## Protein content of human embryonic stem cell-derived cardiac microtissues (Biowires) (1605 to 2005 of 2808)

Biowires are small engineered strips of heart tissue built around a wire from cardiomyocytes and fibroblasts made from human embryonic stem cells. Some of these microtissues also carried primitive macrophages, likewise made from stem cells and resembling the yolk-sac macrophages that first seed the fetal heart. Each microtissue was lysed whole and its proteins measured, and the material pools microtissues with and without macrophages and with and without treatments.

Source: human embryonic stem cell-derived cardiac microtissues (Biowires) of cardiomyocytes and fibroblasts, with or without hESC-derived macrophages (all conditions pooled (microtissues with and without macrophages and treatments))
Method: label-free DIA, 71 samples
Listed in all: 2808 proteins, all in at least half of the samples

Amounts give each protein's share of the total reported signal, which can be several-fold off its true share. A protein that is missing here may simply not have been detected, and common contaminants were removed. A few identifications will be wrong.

rank	gene_name	protein_id	share (ppm)	found_in
1605	CCAR1	Q8IX12	76	71/71
1606	APOOL	Q6UXV4	76	71/71
1607	DCTN1	Q14203	76	71/71
1608	SCFD1	Q8WVM8	76	71/71
1609	LMO7	Q8WWI1	76	71/71
1610	AIP	O00170	75	71/71
1611	OAT	P04181	75	71/71
1612	RTCA	O00442	75	71/71
1613	SLC25A1	P53007	75	71/71
1614	MAP4K4	O95819	75	71/71
1615	NDRG1	Q92597	75	71/71
1616	RAD50	Q92878	75	71/71
1617	GPX8	Q8TED1	75	69/71
1618	PHF6	Q8IWS0	75	70/71
1619	MACROD1	Q9BQ69	75	71/71
1620	RDH14	Q9HBH5	75	71/71
1621	CAST	P20810	75	71/71
1622	ACAD10	Q6JQN1	75	71/71
1623	POLG	P54098	75	66/71
1624	SRRT	Q9BXP5	74	71/71
1625	SYNPO2	Q9UMS6	74	71/71
1626	STK39	Q9UEW8	74	71/71
1627	HMGCL	P35914	74	71/71
1628	DNAJB4	Q9UDY4	74	71/71
1629	MRPS7	Q9Y2R9	74	70/71
1630	PTGR1	Q14914	74	71/71
1631	CA1	P00915	74	71/71
1632	EIF3C	Q99613	74	71/71
1633	VAPB	O95292	74	71/71
1634	SARNP	P82979	74	71/71
1635	BST1	Q10588	74	71/71
1636	AASS	Q9UDR5	74	71/71
1637	CKAP5	Q14008	74	71/71
1638	NAA10	P41227	73	48/71
1639	GADD45GIP1	Q8TAE8	73	71/71
1640	EIF3K	Q9UBQ5	73	71/71
1641	MRPS16	Q9Y3D3	73	71/71
1642	CAPN2	P17655	73	71/71
1643	CSDE1	O75534	73	71/71
1644	TPM3	P06753	73	66/71
1645	THRAP3	Q9Y2W1	73	71/71
1646	ANKFY1	Q9P2R3	73	71/71
1647	MAOA	P21397	73	71/71
1648	MEST	Q5EB52	73	70/71
1649	LYPLA1	O75608	73	71/71
1650	APOBEC3C	Q9NRW3	73	70/71
1651	CTSL	P07711	73	71/71
1652	KLHL41	O60662	73	71/71
1653	LYPLAL1	Q5VWZ2	72	71/71
1654	TARS2	Q9BW92	72	70/71
1655	NDUFA1	O15239	72	70/71
1656	NUP205	Q92621	72	71/71
1657	PRKAG2	Q9UGJ0	72	71/71
1658	NDRG4	Q9ULP0	72	71/71
1659	BAX	Q07812	72	71/71
1660	MTA1	Q13330	72	68/71
1661	CDK5	Q00535	72	71/71
1662	PPP2R5A	Q15172	72	71/71
1663	PRSS23	O95084	72	63/71
1664	PGM5	Q15124	72	71/71
1665	EIF6	P56537	72	71/71
1666	GBA1	P04062	72	71/71
1667	CNDP1	Q96KN2	72	70/71
1668	MTFR1L	Q9H019	71	71/71
1669	PRKAA1	Q13131	71	71/71
1670	NIBAN2	Q96TA1	71	71/71
1671	DHCR7	Q9UBM7	71	71/71
1672	COA6	Q5JTJ3	71	71/71
1673	CTPS2	Q9NRF8	71	71/71
1674	NUMA1	Q14980	71	71/71
1675	KYAT3	Q6YP21	71	69/71
1676	FAM120A	Q9NZB2	71	71/71
1677	SMARCD3	Q6STE5	70	69/71
1678	LARS2	Q15031	70	71/71
1679	NAE1	Q13564	70	70/71
1680	EIF4G2	P78344	70	71/71
1681	GPC1	P35052	70	69/71
1682	HSPB6	O14558	70	71/71
1683	CRELD1	Q96HD1	70	71/71
1684	GUK1	Q16774	70	71/71
1685	FAM98A	Q8NCA5	70	66/71
1686	CARS2	Q9HA77	70	70/71
1687	CHD4	Q14839	70	71/71
1688	PSMD9	O00233	70	63/71
1689	CPQ	Q9Y646	70	71/71
1690	IRGQ	Q8WZA9	70	56/71
1691	ARL1	P40616	69	71/71
1692	BZW2	Q9Y6E2	69	71/71
1693	SF3A3	Q12874	69	71/71
1694	CDC5L	Q99459	69	70/71
1695	TBCEL	Q5QJ74	69	71/71
1696	VCAM1	P19320	69	71/71
1697	RPA2	P15927	69	47/71
1698	SORD	Q00796	69	71/71
1699	TBCE	Q15813	69	67/71
1700	DHCR24	Q15392	69	70/71
1701	TBCA	O75347	69	68/71
1702	NIPSNAP3A	Q9UFN0	69	71/71
1703	PCK2	Q16822	69	71/71
1704	DYNC1LI1	Q9Y6G9	69	71/71
1705	LAMTOR3	Q9UHA4	69	71/71
1706	PPA1	Q15181	69	70/71
1707	TMEM33	P57088	69	70/71
1708	CLPTM1L	Q96KA5	68	62/71
1709	WDR77	Q9BQA1	68	71/71
1710	NEK7	Q8TDX7	68	71/71
1711	MMP15	P51511	68	69/71
1712	PITPNB	P48739	68	71/71
1713	UBR4	Q5T4S7	68	71/71
1714	TOM1	O60784	68	70/71
1715	COMTD1	Q86VU5	68	70/71
1716	BABAM2	Q9NXR7	68	71/71
1717	DCXR	Q7Z4W1	67	70/71
1718	STK26	Q9P289	67	68/71
1719	ADAM10	O14672	67	70/71
1720	AKR7A2	O43488	67	71/71
1721	NUP155	O75694	67	71/71
1722	CTBP1	Q13363	67	71/71
1723	FARP1	Q9Y4F1	67	71/71
1724	COPG2	Q9UBF2	67	71/71
1725	CDC37	Q16543	67	66/71
1726	GBF1	Q92538	67	71/71
1727	SFXN2	Q96NB2	66	59/71
1728	KPNA4	O00629	66	71/71
1729	ARFGEF2	Q9Y6D5	66	71/71
1730	SLC1A4	P43007	66	63/71
1731	CORO1B	Q9BR76	66	70/71
1732	THBS1	P07996	66	71/71
1733	L2HGDH	Q9H9P8	66	71/71
1734	DCAF7	P61962	66	63/71
1735	LAS1L	Q9Y4W2	66	66/71
1736	TIA1	P31483	65	71/71
1737	RCN3	Q96D15	65	71/71
1738	ABHD11	Q8NFV4	65	71/71
1739	SPARC	P09486	65	71/71
1740	ADD2	P35612	65	70/71
1741	MAN2B1	O00754	65	71/71
1742	TRIP10	Q15642	65	71/71
1743	CTSA	P10619	65	70/71
1744	GAPVD1	Q14C86	65	63/71
1745	PDP1	Q9P0J1	64	71/71
1746	GFPT1	Q06210	64	71/71
1747	DIP2B	Q9P265	64	71/71
1748	DLG1	Q12959	64	65/71
1749	ARMC8	Q8IUR7	64	70/71
1750	PSMD8	P48556	64	71/71
1751	SMU1	Q2TAY7	64	71/71
1752	IPO7	O95373	64	71/71
1753	MPP1	Q00013	63	56/71
1754	BASP1	P80723	63	71/71
1755	MVD	P53602	63	66/71
1756	UBQLN2	Q9UHD9	63	71/71
1757	GMPS	P49915	63	70/71
1758	CD14	P08571	63	71/71
1759	SRP54	P61011	63	70/71
1760	TIMM21	Q9BVV7	63	71/71
1761	DDX6	P26196	63	71/71
1762	NTPCR	Q9BSD7	63	71/71
1763	DNAJC13	O75165	63	71/71
1764	HINT2	Q9BX68	63	71/71
1765	SEPTIN6	Q14141	63	49/71
1766	BACC1	Q8IXM2	63	58/71
1767	NRBP1	Q9UHY1	63	71/71
1768	LTBP1	Q14766	62	71/71
1769	SMARCA4	P51532	62	71/71
1770	LARP1	Q6PKG0	62	67/71
1771	PIGS	Q96S52	62	70/71
1772	LPCAT4	Q643R3	62	68/71
1773	GRSF1	Q12849	62	70/71
1774	NUBP2	Q9Y5Y2	62	70/71
1775	VAMP3	Q15836	62	71/71
1776	CPSF7	Q8N684	62	71/71
1777	EIF4E	P06730	62	71/71
1778	H6PD	O95479	62	71/71
1779	DCPS	Q96C86	62	66/71
1780	S100A11	P31949	62	52/71
1781	MECP2	P51608	62	68/71
1782	ACOX1	Q15067	62	71/71
1783	BCS1L	Q9Y276	62	71/71
1784	NTMT1	Q9BV86	62	71/71
1785	DIABLO	Q9NR28	62	71/71
1786	DNAAF5	Q86Y56	62	53/71
1787	SMC3	Q9UQE7	62	71/71
1788	DDAH2	O95865	61	71/71
1789	PSMD5	Q16401	61	69/71
1790	TWF2	Q6IBS0	61	71/71
1791	MYH14	Q7Z406	61	38/71
1792	MAP2K4	P45985	61	66/71
1793	COPS4	Q9BT78	61	71/71
1794	SMPD1	P17405	61	71/71
1795	NUCB1	Q02818	61	71/71
1796	ALCAM	Q13740	61	71/71
1797	SH3GL1	Q99961	61	69/71
1798	RECQL	P46063	61	71/71
1799	AGRN	O00468	61	71/71
1800	ABCB7	O75027	61	71/71
1801	MRPS31	Q92665	61	71/71
1802	CELF1	Q92879	61	71/71
1803	COQ3	Q9NZJ6	60	70/71
1804	HPRT1	P00492	60	71/71
1805	CNTNAP1	P78357	60	69/71
1806	NCLN	Q969V3	60	71/71
1807	MAVS	Q7Z434	60	71/71
1808	CPN1	P15169	60	66/71
1809	RPRD1B	Q9NQG5	60	71/71
1810	GOLIM4	O00461	60	71/71
1811	SCRIB	Q14160	60	71/71
1812	MTREX	P42285	60	71/71
1813	RBM8A	Q9Y5S9	60	71/71
1814	PDLIM3	Q53GG5	60	71/71
1815	EXOC1	Q9NV70	59	70/71
1816	TBL2	Q9Y4P3	59	58/71
1817	TOR1AIP1	Q5JTV8	59	71/71
1818	UFL1	O94874	59	71/71
1819	FERMT3	Q86UX7	59	64/71
1820	SRPRB	Q9Y5M8	59	69/71
1821	HAT1	O14929	59	71/71
1822	FKBP8	Q14318	59	71/71
1823	POGZ	Q7Z3K3	59	70/71
1824	EML5	Q05BV3	59	55/71
1825	MRPL13	Q9BYD1	59	71/71
1826	ZNF207	O43670	59	59/71
1827	API5	Q9BZZ5	58	71/71
1828	CUL4A	Q13619	58	71/71
1829	EDC4	Q6P2E9	58	71/71
1830	MRPL18	Q9H0U6	58	71/71
1831	CLYBL	Q8N0X4	58	71/71
1832	EXOC7	Q9UPT5	58	71/71
1833	DHRS4	Q9BTZ2	58	70/71
1834	NIT1	Q86X76	58	71/71
1835	P2RX4	Q99571	58	37/71
1836	MVB12A	Q96EY5	58	59/71
1837	DCTN4	Q9UJW0	58	71/71
1838	AP3D1	O14617	58	70/71
1839	RBP1	P09455	58	71/71
1840	SEC24C	P53992	58	71/71
1841	HARS1	P12081	58	69/71
1842	RBPMS2	Q6ZRY4	58	71/71
1843	WDR81	Q562E7	57	69/71
1844	MBNL2/MBNL1	Q5VZF2	57	70/71
1845	USP7	Q93009	57	71/71
1846	RANGAP1	P46060	57	70/71
1847	NAT10	Q9H0A0	57	47/71
1848	LSM3	P62310	57	71/71
1849	STRBP	Q96SI9	57	59/71
1850	CMTR1	Q8N1G2	57	65/71
1851	SRPX2	O60687	57	70/71
1852	FLII	Q13045	57	71/71
1853	DPY30	Q9C005	57	71/71
1854	GALM	Q96C23	56	70/71
1855	TUBG1/TUBG2	P23258	56	67/71
1856	PRUNE1	Q86TP1	56	65/71
1857	ERMP1	Q7Z2K6	56	68/71
1858	MSI1	O43347	56	55/71
1859	UCHL1	P09936	56	71/71
1860	WASHC5	Q12768	56	71/71
1861	TPR	P12270	56	71/71
1862	FBN1	P35555	56	59/71
1863	VASP	P50552	56	71/71
1864	LYRM7	Q5U5X0	55	67/71
1865	SKIC2	Q15477	55	71/71
1866	TMTC3	Q6ZXV5	55	69/71
1867	RRM1	P23921	55	67/71
1868	BMP1	P13497	55	71/71
1869	GGA2	Q9UJY4	55	40/71
1870	ZFR	Q96KR1	55	71/71
1871	PRPF4	O43172	55	71/71
1872	SELENBP1	Q13228	55	71/71
1873	MYEF2	Q9P2K5	55	62/71
1874	CD109	Q6YHK3	55	71/71
1875	RBM12B	Q8IXT5	55	71/71
1876	YKT6	O15498	55	71/71
1877	PTPN11	Q06124	55	68/71
1878	MRPL9	Q9BYD2	55	69/71
1879	ARHGEF7	Q14155	54	65/71
1880	SPPL2A	Q8TCT8	54	68/71
1881	BCLAF1	Q9NYF8	54	71/71
1882	LGALS9	O00182	54	38/71
1883	TMCO1	Q9UM00	54	68/71
1884	ADCY5	O95622	54	71/71
1885	NAGA	P17050	54	60/71
1886	SUOX	P51687	54	69/71
1887	PNPT1	Q8TCS8	54	71/71
1888	EFL1	Q7Z2Z2	54	70/71
1889	SNX9	Q9Y5X1	54	69/71
1890	LUC7L3	O95232	54	54/71
1891	FEN1	P39748	54	71/71
1892	SPCS3	P61009	54	69/71
1893	ALG9	Q9H6U8	54	70/71
1894	PDXK	O00764	54	58/71
1895	MCAM	P43121	54	70/71
1896	CNP	P09543	53	71/71
1897	SUN2	Q9UH99	53	65/71
1898	FAF2	Q96CS3	53	69/71
1899	KIDINS220	Q9ULH0	53	65/71
1900	HM13	Q8TCT9	53	67/71
1901	LMAN2L	Q9H0V9	53	66/71
1902	NDRG3	Q9UGV2	53	70/71
1903	MRPS15	P82914	53	71/71
1904	FTH1	P02794	53	62/71
1905	COQ7	Q99807	53	70/71
1906	TUBB4A	P04350	53	68/71
1907	DBN1	Q16643	53	71/71
1908	CPSF1	Q10570	53	68/71
1909	FAF1	Q9UNN5	53	70/71
1910	FKBP4	Q02790	53	71/71
1911	NHLRC2	Q8NBF2	53	71/71
1912	LPP	Q93052	53	71/71
1913	C8orf82	Q6P1X6	53	38/71
1914	SEPTIN8	Q92599	53	54/71
1915	RPS6KA3	P51812	52	64/71
1916	NT5C2	P49902	52	71/71
1917	RAB1B	Q9H0U4	52	71/71
1918	PBDC1	Q9BVG4	52	71/71
1919	ATP13A1	Q9HD20	52	71/71
1920	DBNL	Q9UJU6	52	71/71
1921	ZYX	Q15942	52	69/71
1922	FKBP5	Q13451	52	68/71
1923	ALG2	Q9H553	52	70/71
1924	UBE3A	Q05086	52	70/71
1925	CLGN	O14967	52	69/71
1926	FYCO1	Q9BQS8	52	71/71
1927	AP1M1	Q9BXS5	52	71/71
1928	GALC	P54803	52	60/71
1929	ADPRS	Q9NX46	52	69/71
1930	KANK2	Q63ZY3	52	71/71
1931	CSTF1	Q05048	51	70/71
1932	FAH	P16930	51	71/71
1933	SMAD9/SMAD3/SMAD2	O15198	51	68/71
1934	AFDN	P55196	51	70/71
1935	COPS6	Q7L5N1	51	70/71
1936	TOP1	P11387	51	71/71
1937	SMCHD1	A6NHR9	51	71/71
1938	RER1	O15258	51	69/71
1939	GMFB	P60983	51	70/71
1940	NDUFA7	O95182	51	71/71
1941	DHRS1	Q96LJ7	51	57/71
1942	ROCK2	O75116	51	71/71
1943	ACTL6A	O96019	51	70/71
1944	SLC16A3	O15427	51	71/71
1945	ESYT2	A0FGR8	51	71/71
1946	HLA-A	P04439	51	71/71
1947	PFDN2	Q9UHV9	51	71/71
1948	NBAS	A2RRP1	50	71/71
1949	SEC13	P55735	50	71/71
1950	APRT	P07741	50	71/71
1951	MAT2B	Q9NZL9	50	71/71
1952	TMEM43	Q9BTV4	50	71/71
1953	PAF1	Q8N7H5	50	60/71
1954	PTPN1	P18031	50	68/71
1955	ACAT2	Q9BWD1	50	67/71
1956	EPHB3	P54753	50	69/71
1957	FBLN2	P98095	50	67/71
1958	EMILIN2	Q9BXX0	50	71/71
1959	PPT1	P50897	50	51/71
1960	SLC16A1	P53985	50	71/71
1961	CHID1	Q9BWS9	50	70/71
1962	USP15	Q9Y4E8	50	70/71
1963	PROCR	Q9UNN8	50	71/71
1964	NIPSNAP3B	Q9BS92	50	59/71
1965	VPS45	Q9NRW7	50	71/71
1966	EIF2B4	Q9UI10	50	71/71
1967	OVCA2	Q8WZ82	50	70/71
1968	CSNK1A1	P48729	50	70/71
1969	CASP3	P42574	50	70/71
1970	MYO1B	O43795	50	69/71
1971	NEK9	Q8TD19	50	71/71
1972	HACD3	Q9P035	49	69/71
1973	UTRN	P46939	49	71/71
1974	ATG3	Q9NT62	49	71/71
1975	RAB35	Q15286	49	70/71
1976	HCK	P08631	49	70/71
1977	NPEPL1	Q8NDH3	49	67/71
1978	RAB5A	P20339	49	63/71
1979	FNTA	P49354	49	70/71
1980	ARSB	P15848	49	69/71
1981	SGPL1	O95470	49	54/71
1982	POFUT1	Q9H488	49	69/71
1983	CAB39	Q9Y376	49	68/71
1984	PHF5A	Q7RTV0	49	71/71
1985	KDSR	Q06136	49	70/71
1986	RAB9A	P51151	49	71/71
1987	PRKAB1	Q9Y478	49	61/71
1988	VPS25	Q9BRG1	48	60/71
1989	MTUS2	Q5JR59	48	62/71
1990	RABGGTA	Q92696	48	66/71
1991	PRPF6	O94906	48	71/71
1992	P3H1	Q32P28	48	71/71
1993	MVK	Q03426	48	69/71
1994	DDX50	Q9BQ39	48	51/71
1995	HDHD3	Q9BSH5	48	71/71
1996	ALDH1L2	Q3SY69	48	70/71
1997	MRPL4	Q9BYD3	48	70/71
1998	BCKDK	O14874	48	71/71
1999	NPLOC4	Q8TAT6	48	71/71
2000	RAB13	P51153	48	66/71
2001	FREM2	Q5SZK8	48	71/71
2002	ELMOD2	Q8IZ81	48	70/71
2003	TP53I3	Q53FA7	48	69/71
2004	MFN1	Q8IWA4	48	66/71
2005	SPATA20	Q8TB22	48	70/71